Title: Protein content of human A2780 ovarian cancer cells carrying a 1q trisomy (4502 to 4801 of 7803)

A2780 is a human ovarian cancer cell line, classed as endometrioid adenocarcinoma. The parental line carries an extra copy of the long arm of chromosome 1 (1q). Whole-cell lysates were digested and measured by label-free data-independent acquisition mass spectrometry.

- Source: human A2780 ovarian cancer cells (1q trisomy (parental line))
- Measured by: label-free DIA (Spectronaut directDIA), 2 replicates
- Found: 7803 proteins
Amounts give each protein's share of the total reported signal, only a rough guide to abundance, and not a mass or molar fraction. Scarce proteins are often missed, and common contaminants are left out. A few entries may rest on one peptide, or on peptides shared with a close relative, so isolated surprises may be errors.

rank	gene name	protein name	amount (ppm)	detected in
4502	NCK2	Cytoplasmic protein NCK2	26	2/2
4503	LENG1	Leukocyte receptor cluster member 1	26	2/2
4504	CTCF	Transcriptional repressor CTCF	26	2/2
4505	RAB39A	Ras-related protein Rab-39A	26	2/2
4506	BRD7	Bromodomain-containing protein 7	26	2/2
4507	POP7	Ribonuclease P protein subunit p20	26	2/2
4508	GEMIN7	Gem-associated protein 7	26	2/2
4509	ACBD5	Acyl-CoA-binding domain-containing protein 5	26	2/2
4510	RCOR2	REST corepressor 2	26	2/2
4511	PIGS	GPI-anchor transamidase component PIGS	26	2/2
4512	TRIM26	Tripartite motif-containing protein 26	26	2/2
4513	SZRD1	SUZ RNA-binding domain-containing	25	2/2
4514	MAT1A	S-adenosylmethionine synthase isoform type-1	25	2/2
4515	CLN5	Bis(monoacylglycero)phosphate synthase CLN5	25	2/2
4516	TAOK1	Serine/threonine-protein kinase TAO1	25	2/2
4517	LONP2	Lon protease homolog 2, peroxisomal	25	2/2
4518	MED13	Mediator of RNA polymerase II transcription subunit 13	25	2/2
4519	FBXL19	F-box/LRR-repeat protein 19	25	2/2
4520	PLCB4	1-phosphatidylinositol 4,5-bisphosphate phosphodiesterase beta-4	25	2/2
4521	SKA3	Spindle and kinetochore-associated protein 3	25	2/2
4522	TMEM230	Transmembrane protein 230	25	2/2
4523	HDDC2	5'-deoxynucleotidase HDDC2	25	2/2
4524	DAPK3	Death-associated protein kinase 3	25	2/2
4525	PPP3CB	Serine/threonine-protein phosphatase 2B catalytic subunit beta isoform	25	2/2
4526	COL4A2	Collagen alpha-2(IV) chain	25	2/2
4527	RALGAPB	Ral GTPase-activating protein subunit beta	25	2/2
4528	PHLDB1	Pleckstrin homology-like domain family B member 1	25	2/2
4529	PRC1	Protein regulator of cytokinesis 1	25	2/2
4530	PLTP	Phospholipid transfer protein	25	2/2
4531	MED4	Mediator of RNA polymerase II transcription subunit 4	25	2/2
4532	FBXO17	F-box only protein 17	25	2/2
4533	CCR1	C-C chemokine receptor type 1	25	2/2
4534	DESI2	Deubiquitinase DESI2	25	2/2
4535	MIER1	Mesoderm induction early response protein 1	25	2/2
4536	EPN2	Epsin-2	25	2/2
4537	TRIP11	Thyroid receptor-interacting protein 11	25	2/2
4538	RNF25	E3 ubiquitin-protein ligase RNF25	25	2/2
4539	COMMD6	COMM domain-containing protein 6	25	2/2
4540	ZNFX1	NFX1-type zinc finger-containing protein 1	25	2/2
4541	NT5E	5'-nucleotidase	25	1/2
4542	ORC1	Origin recognition complex subunit 1	25	2/2
4543	MAPRE2	Microtubule-associated protein RP/EB family member 2	25	2/2
4544	EYA3	Protein phosphatase EYA3	25	2/2
4545	SLC20A2	Sodium-dependent phosphate transporter 2	25	2/2
4546	COMMD5	COMM domain-containing protein 5	25	2/2
4547	B4GALT6	Beta-1,4-galactosyltransferase 6	25	2/2
4548	GUF1	Translation factor GUF1, mitochondrial	25	2/2
4549	YIPF3	Protein YIPF3	25	2/2
4550	SNUPN	Snurportin-1	25	2/2
4551	ARAP1	Arf-GAP with Rho-GAP domain, ANK repeat and PH domain-containing protein 1	25	2/2
4552	GPC4	Glypican-4	25	2/2
4553	CPT1C	Palmitoyl thioesterase CPT1C	25	2/2
4554	SAC3D1	SAC3 domain-containing protein 1	25	2/2
4555	NECTIN1	Nectin-1	25	2/2
4556	DPY19L4	Probable C-mannosyltransferase DPY19L4	25	2/2
4557	CHCHD1	Small ribosomal subunit protein mS37	25	2/2
4558	NARS2	Asparaginyl-tRNA synthetase	25	2/2
4559	TJP2	Tight junction protein 2	25	2/2
4560	CNPY4	Protein canopy homolog 4	25	2/2
4561	SHCBP1	SHC SH2 domain-binding protein 1	25	2/2
4562	THBS1	Thrombospondin-1	25	2/2
4563	DHRS11	Dehydrogenase/reductase SDR family member 11	25	2/2
4564	EML3	Echinoderm microtubule-associated protein-like 3	25	2/2
4565	UXT	Protein UXT	25	2/2
4566	ATP2B4	Plasma membrane calcium-transporting ATPase 4	25	2/2
4567	MSMO1	Methylsterol monooxygenase 1	25	2/2
4568	KCNJ8	ATP-sensitive inward rectifier potassium channel 8	25	1/2
4569	ZNF185	Zinc finger protein 185	25	2/2
4570	TFAP4	Transcription factor AP-4	25	2/2
4571	MSH3	DNA mismatch repair protein Msh3	25	2/2
4572	TBP	TATA-box-binding protein	25	2/2
4573	NFKBIB	NF-kappa-B inhibitor beta	25	2/2
4574	ATG5	Autophagy protein 5	25	2/2
4575	TBC1D9B	TBC1 domain family member 9B	25	2/2
4576	PPFIBP1	Liprin-beta-1	25	2/2
4577	DNAJC21	DnaJ homolog subfamily C member 21	25	2/2
4578	TOR1B	Torsin-1B	25	2/2
4579	PIP4K2B	Phosphatidylinositol 5-phosphate 4-kinase type-2 beta	25	2/2
4580	MAP4K3	Mitogen-activated protein kinase kinase kinase kinase 3	25	2/2
4581	MED24	Mediator of RNA polymerase II transcription subunit 24	25	2/2
4582	HOMER1	Homer protein homolog 1	25	2/2
4583	TM9SF1	Transmembrane 9 superfamily member 1	25	2/2
4584	GPX1	Glutathione peroxidase 1	25	1/2
4585	CC2D1A	Coiled-coil and C2 domain-containing protein 1A	25	2/2
4586	PRKAR2B	cAMP-dependent protein kinase type II-beta regulatory subunit	25	2/2
4587	SCOC	Short coiled-coil protein	25	2/2
4588	AKR1B10	Aldo-keto reductase family 1 member B10	25	2/2
4589	CARNMT1	Carnosine N-methyltransferase	25	2/2
4590	ATF2	Cyclic AMP-dependent transcription factor ATF-2	25	2/2
4591	RAD18	E3 ubiquitin-protein ligase RAD18	25	2/2
4592	MAGOH	Protein mago nashi homolog	25	2/2
4593	CBLL1	E3 ubiquitin-protein ligase Hakai	25	2/2
4594	EXOC8	Exocyst complex component 8	25	2/2
4595	CERT1	Ceramide transfer protein	25	2/2
4596	PURB	Transcriptional regulator protein Pur-beta	25	2/2
4597	GOLGB1	Golgin subfamily B member 1	25	2/2
4598	TASOR	Protein TASOR	25	2/2
4599	SFT2D2	Vesicle transport protein SFT2B	25	2/2
4600	NDFIP2	NEDD4 family-interacting protein 2	24	2/2
4601	TCP11L1	T-complex protein 11-like protein 1	24	2/2
4602	ARHGEF39	Rho guanine nucleotide exchange factor 39	24	2/2
4603	HDAC7	Histone deacetylase 7	24	2/2
4604	ZNF592	Zinc finger protein 592	24	2/2
4605	SMC5	Structural maintenance of chromosomes protein 5	24	2/2
4606	SNIP1	Smad nuclear-interacting protein 1	24	2/2
4607	ARAF	Serine/threonine-protein kinase A-Raf	24	2/2
4608	P4HTM	Transmembrane prolyl 4-hydroxylase	24	2/2
4609	ARHGEF40	Rho guanine nucleotide exchange factor 40	24	2/2
4610	POU1F1	Pituitary-specific positive transcription factor 1	24	2/2
4611	PHPT1	14 kDa phosphohistidine phosphatase	24	2/2
4612	INTS6	Integrator complex subunit 6	24	2/2
4613	CRAT	Carnitine O-acetyltransferase	24	2/2
4614	TMEM160	Transmembrane protein 160	24	2/2
4615	ETNK1	Ethanolamine kinase 1	24	2/2
4616	NCBP2AS2	Protein NCBP2AS2	24	2/2
4617	PPP6R2	Serine/threonine-protein phosphatase 6 regulatory subunit 2	24	2/2
4618	COQ7	NADPH-dependent 3-demethoxyubiquinone 3-hydroxylase, mitochondrial	24	2/2
4619	LRP1	Prolow-density lipoprotein receptor-related protein 1	24	2/2
4620	POP4	Ribonuclease P protein subunit p29	24	2/2
4621	OTULIN	Ubiquitin thioesterase otulin	24	2/2
4622	SSBP3	Single-stranded DNA-binding protein 3	24	2/2
4623	PDIA5	Protein disulfide-isomerase A5	24	2/2
4624	WBP4	WW domain-binding protein 4	24	2/2
4625	USP36	Ubiquitin carboxyl-terminal hydrolase 36	24	2/2
4626	TXNDC15	Thioredoxin domain-containing protein 15	24	2/2
4627	PPP2R5A	Serine/threonine-protein phosphatase 2A 56 kDa regulatory subunit alpha isoform	24	2/2
4628	PNKD	Probable thioesterase PNKD	24	2/2
4629	FAT1	Protocadherin Fat 1	24	2/2
4630	GPATCH11	G patch domain-containing protein 11	24	2/2
4631	WASF1	Actin-binding protein WASF1	24	2/2
4632	CCDC106	Coiled-coil domain-containing protein 106	24	2/2
4633	TRMT61A	tRNA (adenine(58)-N(1))-methyltransferase catalytic subunit TRMT61A	24	2/2
4634	SELENON	Selenoprotein N	24	2/2
4635	ARL5B	ADP-ribosylation factor-like protein 5B	24	2/2
4636	ASB3	Ankyrin repeat and SOCS box protein 3	24	2/2
4637	TMEM223	Transmembrane protein 223	24	2/2
4638	SNX14	Sorting nexin-14	24	2/2
4639	ZMIZ2	Zinc finger MIZ domain-containing protein 2	24	2/2
4640	ACTR8	Actin-related protein 8	24	2/2
4641	AURKA	Aurora kinase A	24	2/2
4642	TLK2	Serine/threonine-protein kinase tousled-like 2	24	2/2
4643	UBAC1	Ubiquitin-associated domain-containing protein 1	24	2/2
4644	TCF12	Transcription factor 12	24	2/2
4645	ABCB6	ATP-binding cassette sub-family B member 6	24	2/2
4646	MTMR1	Phosphatidylinositol-3-phosphate phosphatase MTMR1	24	2/2
4647	CBX4	E3 SUMO-protein ligase CBX4	24	2/2
4648	SPATS2L	SPATS2-like protein	24	2/2
4649	RABEP1	Rab GTPase-binding effector protein 1	24	2/2
4650	TRPT1	tRNA 2'-phosphotransferase 1	24	2/2
4651	CEP97	Centrosomal protein of 97 kDa	24	2/2
4652	RBKS	Ribokinase	24	2/2
4653	PRKD1	Serine/threonine-protein kinase D1	24	2/2
4654	ZC3H4	Zinc finger CCCH domain-containing protein 4	24	2/2
4655	HACL1	2-hydroxyacyl-CoA lyase 1	24	2/2
4656	ATG7	Ubiquitin-like modifier-activating enzyme ATG7	24	2/2
4657	CLGN	Calmegin	24	2/2
4658	TMEM177	Transmembrane protein 177	24	2/2
4659	PPP4R2	Serine/threonine-protein phosphatase 4 regulatory subunit 2	24	2/2
4660	PRKACB	cAMP-dependent protein kinase catalytic subunit beta	24	2/2
4661	OXNAD1	Oxidoreductase NAD-binding domain-containing protein 1	24	2/2
4662	ITGB4	Integrin beta-4	24	2/2
4663	COX19	Cytochrome c oxidase assembly protein COX19	24	2/2
4664	SRC	Proto-oncogene tyrosine-protein kinase Src	24	2/2
4665	PIP4P2	Type 2 phosphatidylinositol 4,5-bisphosphate 4-phosphatase	24	2/2
4666	PHRF1	PHD and RING finger domain-containing protein 1	24	2/2
4667	STAT3	Signal transducer and activator of transcription 3	24	2/2
4668	ABCB10	ATP-binding cassette sub-family B member 10, mitochondrial	24	2/2
4669	BOC	Brother of CDO	24	2/2
4670	SDSL	Serine dehydratase-like	24	2/2
4671	MIA2	Melanoma inhibitory activity protein 2	24	2/2
4672	ID1	DNA-binding protein inhibitor ID-1	24	2/2
4673	ATP2A3	Sarcoplasmic/endoplasmic reticulum calcium ATPase 3	24	2/2
4674	GLRX2	Glutaredoxin-2, mitochondrial	24	2/2
4675	NCOR2	Nuclear receptor corepressor 2	24	2/2
4676	MAPK8	Mitogen-activated protein kinase 8	24	2/2
4677	MAP1A	Microtubule-associated protein 1A	24	2/2
4678	ERMP1	Endoplasmic reticulum metallopeptidase 1	24	2/2
4679	ECSIT	Evolutionarily conserved signaling intermediate in Toll pathway, mitochondrial	24	2/2
4680	BAZ1A	Bromodomain adjacent to zinc finger domain protein 1A	23	2/2
4681	EPB41L3	Band 4.1-like protein 3	23	2/2
4682	YTHDF1	YTH domain-containing family protein 1	23	2/2
4683	TRAPPC6B	Trafficking protein particle complex subunit 6B	23	2/2
4684	MYO1B	Unconventional myosin-Ib	23	2/2
4685	RPAP1	RNA polymerase II-associated protein 1	23	2/2
4686	ARID2	AT-rich interactive domain-containing protein 2	23	2/2
4687	CLIC6	Chloride intracellular channel protein 6	23	2/2
4688	DNLZ	DNL-type zinc finger protein	23	2/2
4689	INTS1	Integrator complex subunit 1	23	2/2
4690	STAM2	Signal transducing adapter molecule 2	23	2/2
4691	TFDP1	Transcription factor Dp-1	23	2/2
4692	QRSL1	Glutamyl-tRNA(Gln) amidotransferase subunit A, mitochondrial	23	2/2
4693	RRN3	RNA polymerase I-specific transcription initiation factor RRN3	23	2/2
4694	ERGIC2	Endoplasmic reticulum-Golgi intermediate compartment protein 2	23	2/2
4695	PALLD	Palladin	23	2/2
4696	FYTTD1	UAP56-interacting factor	23	2/2
4697	DLX5/DLX2	Homeobox protein DLX-5	23	2/2
4698	STK38	Serine/threonine-protein kinase 38	23	2/2
4699	CANT1	Soluble calcium-activated nucleotidase 1	23	2/2
4700	ANKRD28	Serine/threonine-protein phosphatase 6 regulatory ankyrin repeat subunit A	23	2/2
4701	PPT2	Lysosomal thioesterase PPT2	23	2/2
4702	MCU	Calcium uniporter protein, mitochondrial	23	2/2
4703	BAZ2B	Bromodomain adjacent to zinc finger domain protein 2B	23	2/2
4704	MAGED1	Melanoma-associated antigen D1	23	2/2
4705	ORC6	Origin recognition complex subunit 6	23	2/2
4706	MAP4K5	Mitogen-activated protein kinase kinase kinase kinase 5	23	2/2
4707	VPS41	Vacuolar protein sorting-associated protein 41 homolog	23	2/2
4708	TCF20	Transcription factor 20	23	2/2
4709	ZCRB1	Zinc finger CCHC-type and RNA-binding motif-containing protein 1	23	2/2
4710	MXRA7	Matrix-remodeling-associated protein 7	23	2/2
4711	RAB24	Ras-related protein Rab-24	23	2/2
4712	TARBP1	tRNA (guanosine(18)-2'-O)-methyltransferase TARBP1	23	2/2
4713	SLC38A2	Sodium-coupled neutral amino acid symporter 2	23	2/2
4714	RTN4IP1	NAD(P)H oxidoreductase RTN4IP1, mitochondrial	23	2/2
4715	ATP2C1	Calcium-transporting ATPase type 2C member 1	23	2/2
4716	STAT5A	Signal transducer and activator of transcription 5A	23	2/2
4717	GOLGA5	Golgin subfamily A member 5	23	2/2
4718	CC2D1B	Coiled-coil and C2 domain-containing protein 1B	23	2/2
4719	CDK12	Cyclin-dependent kinase 12	23	2/2
4720	SLC30A6	Zinc transporter 6	23	2/2
4721	SLC30A1	Proton-coupled zinc antiporter SLC30A1	23	2/2
4722	USP34	Ubiquitin carboxyl-terminal hydrolase 34	23	2/2
4723	TAF12	Transcription initiation factor TFIID subunit 12	23	2/2
4724	F11R	Junctional adhesion molecule A	23	2/2
4725	STAG1	Cohesin subunit SA-1	23	2/2
4726	ARHGEF6	Rho guanine nucleotide exchange factor 6	23	2/2
4727	RABGEF1	Rab5 GDP/GTP exchange factor	23	2/2
4728	SLC9A6	Sodium/hydrogen exchanger 6	23	2/2
4729	SRR	Serine racemase	23	2/2
4730	MAP3K4	Mitogen-activated protein kinase kinase kinase 4	23	2/2
4731	COG2	Conserved oligomeric Golgi complex subunit 2	23	2/2
4732	SMARCD2	SWI/SNF-related matrix-associated actin-dependent regulator of chromatin subfamily D member 2	23	2/2
4733	SBF1	Myotubularin-related protein 5	23	2/2
4734	ATPAF2	ATP synthase mitochondrial F1 complex assembly factor 2	23	2/2
4735	NCAM2	Neural cell adhesion molecule 2	23	2/2
4736	UBR1	E3 ubiquitin-protein ligase UBR1	23	2/2
4737	POU3F3	POU domain, class 3, transcription factor 3	23	2/2
4738	PIGT	GPI-anchor transamidase component PIGT	23	2/2
4739	TRAPPC13	Trafficking protein particle complex subunit 13	23	2/2
4740	GTF3C6	General transcription factor 3C polypeptide 6	23	2/2
4741	UBE2D1/UBE2D4	Ubiquitin-conjugating enzyme E2 D1	23	2/2
4742	TSEN2	tRNA-splicing endonuclease subunit Sen2	23	2/2
4743	POU3F4	POU domain, class 3, transcription factor 4	23	2/2
4744	LENG8	Leukocyte receptor cluster member 8	23	2/2
4745	STK3	Serine/threonine-protein kinase 3	23	2/2
4746	GTF2H4	General transcription factor IIH subunit 4	23	2/2
4747	NCOR1	Nuclear receptor corepressor 1	23	2/2
4748	GLTP	Glycolipid transfer protein	23	2/2
4749	MIOS	GATOR2 complex protein MIOS	23	2/2
4750	RIMKLB	Beta-citrylglutamate synthase B	23	2/2
4751	ODR4	Protein odr-4 homolog	23	2/2
4752	TMEM161A	Transmembrane protein 161A	23	2/2
4753	SPDYE4	Speedy protein E4	23	2/2
4754	CCNYL1	Cyclin-Y-like protein 1	23	2/2
4755	TADA1	Transcriptional adapter 1	23	2/2
4756	SERPINF1	Pigment epithelium-derived factor	23	2/2
4757	SMG7	Nonsense-mediated mRNA decay factor SMG7	23	2/2
4758	TXNL4A	Thioredoxin-like protein 4A	23	2/2
4759	GNPDA2	Glucosamine-6-phosphate deaminase 2	23	2/2
4760	COQ6	Ubiquinone biosynthesis monooxygenase COQ6, mitochondrial	23	2/2
4761	PIGBOS1	Protein PIGBOS1	23	2/2
4762	LRSAM1	E3 ubiquitin-protein ligase LRSAM1	23	2/2
4763	GAS2L1	GAS2-like protein 1	23	2/2
4764	C11orf54	Ester hydrolase C11orf54	23	2/2
4765	ACAD11	Acyl-CoA dehydrogenase family member 11	23	2/2
4766	PARG	Poly(ADP-ribose) glycohydrolase	23	2/2
4767	SLC35B1	Solute carrier family 35 member B1	23	2/2
4768	EXOG	Nuclease EXOG, mitochondrial	23	2/2
4769	GABPA	GA-binding protein alpha chain	23	2/2
4770	RRM2B	Ribonucleoside-diphosphate reductase subunit M2 B	23	2/2
4771	SOS1	Son of sevenless homolog 1	23	2/2
4772	NFATC2	Nuclear factor of activated T-cells, cytoplasmic 2	23	2/2
4773	COQ3	Ubiquinone biosynthesis O-methyltransferase, mitochondrial	23	2/2
4774	CTU2	Cytoplasmic tRNA 2-thiolation protein 2	23	2/2
4775	RNF31	E3 ubiquitin-protein ligase RNF31	23	2/2
4776	PPFIA1	Liprin-alpha-1	23	2/2
4777	ZNF768	Zinc finger protein 768	23	2/2
4778	DTL	Denticleless protein homolog	23	2/2
4779	HABP4	Intracellular hyaluronan-binding protein 4	23	2/2
4780	CDCA5	Sororin	23	2/2
4781	NDUFV3	NADH dehydrogenase [ubiquinone] flavoprotein 3, mitochondrial	22	2/2
4782	NOVA1	RNA-binding protein Nova-1	22	2/2
4783	C9orf40	Uncharacterized protein C9orf40	22	2/2
4784	ARHGEF11	Rho guanine nucleotide exchange factor 11	22	2/2
4785	CDK5RAP1	Mitochondrial tRNA methylthiotransferase CDK5RAP1	22	2/2
4786	BLOC1S4	Biogenesis of lysosome-related organelles complex 1 subunit 4	22	2/2
4787	FTSJ1	tRNA (cytidine(32)/guanosine(34)-2'-O)-methyltransferase	22	2/2
4788	DOCK5	Dedicator of cytokinesis protein 5	22	2/2
4789	CALCOCO2	Calcium-binding and coiled-coil domain-containing protein 2	22	2/2
4790	STXBP6	Syntaxin-binding protein 6	22	2/2
4791	BBLN	Bublin coiled-coil protein	22	2/2
4792	TRAFD1	TRAF-type zinc finger domain-containing protein 1	22	2/2
4793	PEA15	Astrocytic phosphoprotein PEA-15	22	2/2
4794	CPQ	Carboxypeptidase Q	22	2/2
4795	NEDD1	Protein NEDD1	22	2/2
4796	HMMR	Hyaluronan mediated motility receptor	22	2/2
4797	NOPCHAP1	NOP protein chaperone 1	22	2/2
4798	ANKMY2	Ankyrin repeat and MYND domain-containing protein 2	22	2/2
4799	PRKCD	Protein kinase C delta type	22	2/2
4800	DPH2	2-(3-amino-3-carboxypropyl)histidine synthase subunit 2	22	2/2
4801	XYLB	Xylulose kinase	22	2/2